2-Hydroxyfluorene sulfate

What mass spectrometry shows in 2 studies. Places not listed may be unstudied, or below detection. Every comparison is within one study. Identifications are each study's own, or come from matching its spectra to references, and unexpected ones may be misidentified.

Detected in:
* blood serum (Homo sapiens)	1 study
* blood serum (Homo sapiens with Plasmodium falciparum)	1 study
* blood plasma (Homo sapiens)	1 study